## Glucosinolate hydrolysis products in field-grown white cabbage heads (Brassica oleracea), August harvest

Heads of the white cabbage cultivar 'Dottenfelder Dauer' were harvested from field plots in August, chopped, homogenised in water and left at room temperature so that the plant's own myrosinase could break down its glucosinolates. The breakdown products were then extracted into dichloromethane and measured by GC-MS. Depending on accessory proteins such as epithiospecifier protein, each glucosinolate can yield an isothiocyanate, a simple nitrile or an epithionitrile.

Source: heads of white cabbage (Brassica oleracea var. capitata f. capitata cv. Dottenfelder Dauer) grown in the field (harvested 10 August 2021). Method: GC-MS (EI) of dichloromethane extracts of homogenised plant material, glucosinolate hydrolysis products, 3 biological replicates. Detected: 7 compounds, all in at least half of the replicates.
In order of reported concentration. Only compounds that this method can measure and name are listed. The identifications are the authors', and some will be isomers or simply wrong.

4-(Methylsulfinyl)butanenitrile
1-Cyano-2,3-epithiopropane
Iberin
3-Butenenitrile
Allyl isothiocyanate
4-(Methylsulfanyl)butanenitrile
3-(Methylsulfanyl)propyl isothiocyanate

The nitrile 4-(methylsulfinyl)butanenitrile from glucoiberin ranks above its isothiocyanate counterpart iberin. 1-Cyano-2,3-epithiopropane, the epithionitrile from sinigrin, also ranks above allyl isothiocyanate, which points to marked specifier-protein activity in these heads.